== aak-1 (5'-AMP-activated protein kinase catalytic subunit alpha-1), Caenorhabditis elegans ==

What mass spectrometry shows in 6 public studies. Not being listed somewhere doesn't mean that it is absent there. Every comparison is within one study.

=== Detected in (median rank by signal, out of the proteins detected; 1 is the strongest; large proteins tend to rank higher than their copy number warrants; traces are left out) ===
- whole organism — rank 1500 of 4300 (2 studies, 1200 to 1900)
- young adult — rank 2500 of 5400 (1 study)
- whole animal — rank 3400 of 5200 (2 studies, 2900 to 3800)

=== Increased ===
- tif-1A RNAi vs control RNAi at adult day 12 [whole adult Caenorhabditis elegans worms fed E. coli HT115]: 2.5-fold (n=5)

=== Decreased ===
- adult day 12 vs adult day 2, both control RNAi [whole adult Caenorhabditis elegans worms fed E. coli HT115]: 1.8-fold (n=5)